**Rat heart three days after 25 Gy single-fraction irradiation versus unirradiated controls**

Adult male Lewis rats had the whole heart irradiated with a single 25 Gy dose, the dose used clinically in stereotactic radioablation of ventricular tachycardia. Controls received no radiation. Cardiac tissue was collected three days later and compared by isobaric-tag proteomics, to look for early changes that might explain the rapid antiarrhythmic effect of this treatment.

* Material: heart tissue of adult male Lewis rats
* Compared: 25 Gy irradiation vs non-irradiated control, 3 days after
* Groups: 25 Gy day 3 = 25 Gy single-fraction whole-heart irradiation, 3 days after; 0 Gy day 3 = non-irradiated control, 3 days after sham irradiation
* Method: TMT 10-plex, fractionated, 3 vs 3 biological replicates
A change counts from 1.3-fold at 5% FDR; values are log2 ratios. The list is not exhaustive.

Of 6691 proteins tested, 10 were higher and 9 lower in “25 Gy day 3” than in “0 Gy day 3”.

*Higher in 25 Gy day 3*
Epoxide hydrolase 1 (Ephx1): +0.9, 3/3 agree, q=0.0003; Kininogen-1 (Kng1): +0.7, 3/3 agree, q=0.0003; Pleckstrin homology-like domain family A member 3 (Phlda3): +0.7, 3/3 agree, q=0.002; PRKR-interacting protein 1 (Prkrip1): +0.5, 3/3 agree, q=0.04; Kininogen 1 (Kng2): +0.5, 3/3 agree, q=0.002; Pyruvate dehydrogenase kinase, isoenzyme 4 (Pdk4): +0.5, 3/3 agree, q=0.04; Peroxisomal membrane protein 4 (Pxmp4): +0.5, 3/3 agree, q=0.03; Tropomodulin 4 (Tmod4): +0.5, 3/3 agree, q=0.04; Eph receptor A2 (Epha2): +0.4, 3/3 agree, q=0.04; Ethanolamine-phosphate phospho-lyase (Etnppl): +0.4, 3/3 agree, q=0.05.

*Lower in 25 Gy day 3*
Class II MHC RT1.D(A) beta chain (RT1.D(a)): -0.8, 3/3 agree, q=0.02; MHC class II antigen alpha chain (Rt1da): -0.8, 3/3 agree, q=0.006; Receptor (chemosensory) transporter protein 4 (Rtp4): -0.7, 3/3 agree, q=0.006; Cysteine-rich protein 1 (Crip1): -0.5, 3/3 agree, q=0.03; Coronin-1A (Coro1a): -0.4, 3/3 agree, q=0.02; Protein S100-A6 (S100a6): -0.4, 3/3 agree, q=0.01; RCG42593, isoform CRA_a (Polr1d): -0.4, 3/3 agree, q=0.05; Lymphocyte specific 1, isoform CRA_a (Lsp1): -0.4, 3/3 agree, q=0.05; Aldehyde dehydrogenase 1A1 (Aldh1a1): -0.4, 3/3 agree, q=0.01.

Phlda3, a p53 target gene induced by DNA damage, and the microsomal detoxifying enzyme epoxide hydrolase 1 rise after irradiation. MHC class II chains, coronin-1A and Lsp1 fall. These are proteins of leukocytes, which is consistent with loss of radiosensitive immune cells in the heart. Kininogens are plasma proteins, so their rise may partly reflect blood content.